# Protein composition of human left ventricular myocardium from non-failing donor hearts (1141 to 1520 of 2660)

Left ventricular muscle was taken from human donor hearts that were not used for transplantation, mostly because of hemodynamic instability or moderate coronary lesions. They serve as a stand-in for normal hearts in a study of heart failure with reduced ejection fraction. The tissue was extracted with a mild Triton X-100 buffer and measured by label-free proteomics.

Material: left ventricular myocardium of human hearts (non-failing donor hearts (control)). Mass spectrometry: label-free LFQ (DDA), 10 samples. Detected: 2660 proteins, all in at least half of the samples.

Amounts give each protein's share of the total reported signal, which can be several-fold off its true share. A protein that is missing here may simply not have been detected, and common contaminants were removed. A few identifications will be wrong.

| rank | gene name | abundance (ppm) |
| --- | --- | --- |
| 1141 | MOCS2 | 58 |
| 1142 | FKBP3 | 58 |
| 1143 | NAXD | 57 |
| 1144 | TOM1 | 57 |
| 1145 | CIRBP | 57 |
| 1146 | DNM2 | 57 |
| 1147 | EIF2S3/EIF2S3B | 57 |
| 1148 | OBSCN | 57 |
| 1149 | PARVB | 57 |
| 1150 | PUDP | 57 |
| 1151 | PTGR3 | 57 |
| 1152 | PPIL3 | 57 |
| 1153 | RAD23A | 57 |
| 1154 | SHMT2 | 57 |
| 1155 | TPP2 | 57 |
| 1156 | METAP1 | 57 |
| 1157 | NIT1 | 56 |
| 1158 | FLNB | 56 |
| 1159 | PPM1F | 56 |
| 1160 | UBA5 | 56 |
| 1161 | ETHE1 | 56 |
| 1162 | STT3A | 56 |
| 1163 | ISYNA1 | 56 |
| 1164 | COL18A1 | 56 |
| 1165 | KCTD9 | 56 |
| 1166 | KTN1 | 56 |
| 1167 | GARS1 | 56 |
| 1168 | COMTD1 | 56 |
| 1169 | PSAP | 56 |
| 1170 | SGTA | 56 |
| 1171 | NFU1 | 55 |
| 1172 | ADSL | 55 |
| 1173 | UBE2L3 | 55 |
| 1174 | LRRC40 | 55 |
| 1175 | FITM2 | 55 |
| 1176 | GPAT3 | 55 |
| 1177 | VAPB | 55 |
| 1178 | C4A | 55 |
| 1179 | BCO2 | 55 |
| 1180 | DARS1 | 55 |
| 1181 | NT5DC1 | 55 |
| 1182 | EEA1 | 55 |
| 1183 | COL15A1 | 55 |
| 1184 | B3GLCT | 55 |
| 1185 | DYNC1I2 | 55 |
| 1186 | RALB | 55 |
| 1187 | CSRP1 | 54 |
| 1188 | HDDC2 | 54 |
| 1189 | SLC25A24 | 54 |
| 1190 | PDLIM3 | 54 |
| 1191 | PALM2AKAP2 | 54 |
| 1192 | C8orf82 | 54 |
| 1193 | HNRNPA2B1 | 54 |
| 1194 | HRG | 54 |
| 1195 | IGHA2 | 54 |
| 1196 | ATP6V1B2 | 54 |
| 1197 | RBP4 | 54 |
| 1198 | NDUFB7 | 54 |
| 1199 | NT5C3A | 54 |
| 1200 | CBR4 | 54 |
| 1201 | SLC4A1 | 54 |
| 1202 | MGLL | 54 |
| 1203 | ERAP1 | 53 |
| 1204 | MTIF2 | 53 |
| 1205 | GPX4 | 53 |
| 1206 | CSNK2A1/CSNK2A3 | 53 |
| 1207 | HPRT1 | 53 |
| 1208 | PA2G4 | 53 |
| 1209 | NAGK | 53 |
| 1210 | NDRG1 | 53 |
| 1211 | TMEM14C | 53 |
| 1212 | D2HGDH | 53 |
| 1213 | PTER | 53 |
| 1214 | SURF4 | 52 |
| 1215 | ABCE1 | 52 |
| 1216 | STK38L | 51 |
| 1217 | HNRNPH1 | 51 |
| 1218 | COQ7 | 51 |
| 1219 | EIF4B | 51 |
| 1220 | TBRG4 | 51 |
| 1221 | NSFL1C | 51 |
| 1222 | RARS1 | 51 |
| 1223 | PTPN11 | 51 |
| 1224 | SQOR | 51 |
| 1225 | UCHL3 | 51 |
| 1226 | KPNA3 | 50 |
| 1227 | BGN | 50 |
| 1228 | SOD3 | 50 |
| 1229 | DTNA | 50 |
| 1230 | SEC23A | 50 |
| 1231 | WIPI1 | 50 |
| 1232 | SEPTIN11 | 50 |
| 1233 | CD81 | 50 |
| 1234 | UBE2D3/UBE2D2 | 50 |
| 1235 | SUMO2 | 50 |
| 1236 | MFGE8 | 50 |
| 1237 | MTCH1 | 50 |
| 1238 | OCIAD1 | 49 |
| 1239 | CCDC47 | 49 |
| 1240 | STRAP | 49 |
| 1241 | DHTKD1 | 49 |
| 1242 | DSP | 49 |
| 1243 | IGHM | 49 |
| 1244 | GRSF1 | 49 |
| 1245 | PDCD6 | 49 |
| 1246 | C6 | 49 |
| 1247 | BPHL | 49 |
| 1248 | RALA | 49 |
| 1249 | SCRN3 | 49 |
| 1250 | PRMT5 | 48 |
| 1251 | TIMM23 | 48 |
| 1252 | HNRNPA3 | 48 |
| 1253 | NDUFA2 | 48 |
| 1254 | PITPNB | 48 |
| 1255 | EBP | 48 |
| 1256 | SMS | 48 |
| 1257 | NADK2 | 48 |
| 1258 | RPSA/RPSA2 | 48 |
| 1259 | MAPK14 | 48 |
| 1260 | BLMH | 48 |
| 1261 | SUPV3L1 | 48 |
| 1262 | PFKFB2 | 48 |
| 1263 | RNF123 | 48 |
| 1264 | SYNJ2BP | 48 |
| 1265 | STX4 | 48 |
| 1266 | MCTS1/MCTS2 | 47 |
| 1267 | PON2 | 47 |
| 1268 | SH3GLB1 | 47 |
| 1269 | PTCD3 | 47 |
| 1270 | CD34 | 47 |
| 1271 | TMLHE | 47 |
| 1272 | GSTZ1 | 47 |
| 1273 | DYNC1LI2 | 47 |
| 1274 | TFRC | 47 |
| 1275 | POPDC2 | 47 |
| 1276 | DPP3 | 47 |
| 1277 | PANK4 | 47 |
| 1278 | TXNDC17 | 47 |
| 1279 | NARS1 | 46 |
| 1280 | WDR77 | 46 |
| 1281 | TARS1 | 46 |
| 1282 | CAPZB | 46 |
| 1283 | PTBP1 | 46 |
| 1284 | RHOT1 | 46 |
| 1285 | PSMD4 | 46 |
| 1286 | STK24 | 46 |
| 1287 | TXLNB | 46 |
| 1288 | COPZ1 | 46 |
| 1289 | DMAC2L | 46 |
| 1290 | QARS1 | 46 |
| 1291 | DDX19A/DDX19B | 46 |
| 1292 | ANP32E | 46 |
| 1293 | TSN | 46 |
| 1294 | COPS4 | 45 |
| 1295 | AKAP12 | 45 |
| 1296 | IPO11 | 45 |
| 1297 | SERPINA6 | 45 |
| 1298 | MARS1 | 45 |
| 1299 | ACYP2 | 45 |
| 1300 | MYOM3 | 45 |
| 1301 | ARPC3 | 45 |
| 1302 | STX7 | 45 |
| 1303 | TM9SF3 | 45 |
| 1304 | MESD | 45 |
| 1305 | IARS1 | 45 |
| 1306 | RHOC | 45 |
| 1307 | SLC25A46 | 45 |
| 1308 | CHP1 | 45 |
| 1309 | LCP1 | 45 |
| 1310 | RAB1A | 45 |
| 1311 | SEPTIN10 | 45 |
| 1312 | CPNE1 | 44 |
| 1313 | PFAS | 44 |
| 1314 | KCTD12 | 44 |
| 1315 | SARS2 | 44 |
| 1316 | HRAS | 44 |
| 1317 | MXRA7 | 44 |
| 1318 | UFL1 | 44 |
| 1319 | GSS | 44 |
| 1320 | PRKG1 | 44 |
| 1321 | PFDN5 | 44 |
| 1322 | FAM114A2 | 44 |
| 1323 | GGT5 | 44 |
| 1324 | VARS1 | 44 |
| 1325 | COX7A2L | 44 |
| 1326 | C7 | 44 |
| 1327 | SEPTIN9 | 44 |
| 1328 | DDX3X | 43 |
| 1329 | LCLAT1 | 43 |
| 1330 | ALDH1L1 | 43 |
| 1331 | PSMF1 | 43 |
| 1332 | SYNPO2 | 43 |
| 1333 | GBP1 | 43 |
| 1334 | ATAD1 | 43 |
| 1335 | ARCN1 | 43 |
| 1336 | KYAT1 | 43 |
| 1337 | NUDT16 | 43 |
| 1338 | PGLS | 43 |
| 1339 | MIPEP | 43 |
| 1340 | NDUFB2 | 43 |
| 1341 | SFXN3 | 42 |
| 1342 | MRPS27 | 42 |
| 1343 | NT5C | 42 |
| 1344 | AKT1 | 42 |
| 1345 | VAPA | 42 |
| 1346 | UFD1 | 42 |
| 1347 | CYRIB | 42 |
| 1348 | LAMP2 | 42 |
| 1349 | TAP1 | 42 |
| 1350 | AP2A2 | 42 |
| 1351 | PFN2 | 42 |
| 1352 | TKFC | 42 |
| 1353 | OSBPL1A | 42 |
| 1354 | TIMM21 | 42 |
| 1355 | ADD1 | 42 |
| 1356 | THBS4 | 41 |
| 1357 | FKBP2 | 41 |
| 1358 | MAIP1 | 41 |
| 1359 | CALD1 | 41 |
| 1360 | ATP6V1H | 41 |
| 1361 | CFI | 41 |
| 1362 | FDPS | 41 |
| 1363 | DCTN4 | 41 |
| 1364 | HMOX2 | 41 |
| 1365 | ERGIC1 | 41 |
| 1366 | RAB5A | 41 |
| 1367 | NUCB1 | 41 |
| 1368 | NCKAP1 | 41 |
| 1369 | SLC25A1 | 41 |
| 1370 | TMT1A | 41 |
| 1371 | SSB | 41 |
| 1372 | ME1 | 40 |
| 1373 | PHKA1 | 40 |
| 1374 | ECPAS | 40 |
| 1375 | GIMAP1 | 40 |
| 1376 | BCAP31 | 40 |
| 1377 | KLC1 | 40 |
| 1378 | GPS1 | 40 |
| 1379 | MAP1B | 40 |
| 1380 | BOLA2 | 40 |
| 1381 | AMT | 40 |
| 1382 | EIF3A | 40 |
| 1383 | IGHV3-15 | 40 |
| 1384 | MRPL46 | 40 |
| 1385 | POFUT1 | 40 |
| 1386 | LRP1 | 40 |
| 1387 | ADK | 40 |
| 1388 | ART3 | 40 |
| 1389 | MAP2K1 | 40 |
| 1390 | GPHN | 39 |
| 1391 | OXSR1 | 39 |
| 1392 | PAM | 39 |
| 1393 | STK39 | 39 |
| 1394 | C11orf54 | 39 |
| 1395 | MTX1 | 39 |
| 1396 | USP15 | 39 |
| 1397 | PKP2 | 39 |
| 1398 | CARHSP1 | 39 |
| 1399 | NME1 | 39 |
| 1400 | CAND2 | 39 |
| 1401 | SRI | 39 |
| 1402 | CRK | 39 |
| 1403 | HSDL1 | 39 |
| 1404 | SYNCRIP | 39 |
| 1405 | TBCB | 39 |
| 1406 | PON1 | 39 |
| 1407 | GSTT1 | 39 |
| 1408 | PACSIN3 | 39 |
| 1409 | STXBP3 | 39 |
| 1410 | CRKL | 39 |
| 1411 | ZMPSTE24 | 39 |
| 1412 | MAPK3 | 38 |
| 1413 | VCAN | 38 |
| 1414 | ARF5 | 38 |
| 1415 | GMFB | 38 |
| 1416 | GPD2 | 38 |
| 1417 | FHIT | 38 |
| 1418 | JPH2 | 38 |
| 1419 | PITPNA | 38 |
| 1420 | EIF3C/EIF3CL | 38 |
| 1421 | SPATA20 | 38 |
| 1422 | EIF1B | 38 |
| 1423 | NOMO1 | 38 |
| 1424 | DDRGK1 | 38 |
| 1425 | PDP1 | 38 |
| 1426 | C8B | 38 |
| 1427 | FNTA | 38 |
| 1428 | NEDD8 | 38 |
| 1429 | COPS7A | 38 |
| 1430 | ARL1 | 37 |
| 1431 | COL4A2 | 37 |
| 1432 | SEPTIN8 | 37 |
| 1433 | UBE2H | 37 |
| 1434 | CLUH | 37 |
| 1435 | UCHL1 | 37 |
| 1436 | ANK2 | 37 |
| 1437 | SUGT1 | 37 |
| 1438 | FASTKD5 | 37 |
| 1439 | TMEM223 | 37 |
| 1440 | MAPRE1 | 37 |
| 1441 | ATE1 | 37 |
| 1442 | PPT1 | 37 |
| 1443 | ATG3 | 37 |
| 1444 | CTBP1 | 37 |
| 1445 | CFH | 37 |
| 1446 | RAP1B/RAP1BL | 37 |
| 1447 | UFM1 | 37 |
| 1448 | SKIC8 | 37 |
| 1449 | IRGQ | 37 |
| 1450 | CPT1A | 36 |
| 1451 | KLHL31 | 36 |
| 1452 | NSF | 36 |
| 1453 | FKBP4 | 36 |
| 1454 | SNX6 | 36 |
| 1455 | APOA2 | 36 |
| 1456 | GCN1 | 36 |
| 1457 | ATL3 | 36 |
| 1458 | VAT1L | 36 |
| 1459 | DGUOK | 36 |
| 1460 | THEM6 | 36 |
| 1461 | GLRX3 | 36 |
| 1462 | FDX1 | 36 |
| 1463 | PPP2R5A | 36 |
| 1464 | ARF4 | 36 |
| 1465 | GPD1 | 36 |
| 1466 | PSMD8 | 36 |
| 1467 | TP53I3 | 36 |
| 1468 | DRG2 | 36 |
| 1469 | KGD4 | 36 |
| 1470 | VTA1 | 36 |
| 1471 | PRKAG2 | 36 |
| 1472 | PPM1A | 36 |
| 1473 | AIMP2 | 36 |
| 1474 | PPM1K | 36 |
| 1475 | PKIA | 36 |
| 1476 | VPS26A | 36 |
| 1477 | COPB2 | 36 |
| 1478 | EIF6 | 36 |
| 1479 | SULT1A4/SULT1A3 | 35 |
| 1480 | CPQ | 35 |
| 1481 | RUVBL1 | 35 |
| 1482 | DBNL | 35 |
| 1483 | TGFBI | 35 |
| 1484 | COTL1 | 35 |
| 1485 | ACSS2 | 35 |
| 1486 | MRPL44 | 35 |
| 1487 | ASPH | 35 |
| 1488 | OSBP | 35 |
| 1489 | CPVL | 35 |
| 1490 | SCRN1 | 35 |
| 1491 | POR | 35 |
| 1492 | YBX3 | 35 |
| 1493 | HSPA4L | 35 |
| 1494 | SKP1 | 35 |
| 1495 | RFTN1 | 35 |
| 1496 | NDUFAF4 | 34 |
| 1497 | CSDC2 | 34 |
| 1498 | ITIH3 | 34 |
| 1499 | MCEE | 34 |
| 1500 | RRAD | 34 |
| 1501 | MYDGF | 34 |
| 1502 | RTN3 | 34 |
| 1503 | DCTN6 | 34 |
| 1504 | SNCA | 34 |
| 1505 | BROX | 34 |
| 1506 | RPIA | 34 |
| 1507 | TMED2 | 34 |
| 1508 | RAB9A | 34 |
| 1509 | DHRS7B | 34 |
| 1510 | ECSIT | 33 |
| 1511 | RHOT2 | 33 |
| 1512 | AP2B1 | 33 |
| 1513 | HMGB2 | 33 |
| 1514 | MRPL1 | 33 |
| 1515 | UQCC1 | 33 |
| 1516 | LYPLA2 | 33 |
| 1517 | TMX3 | 33 |
| 1518 | SLC25A10 | 33 |
| 1519 | DDX6 | 33 |
| 1520 | PRPS1 | 33 |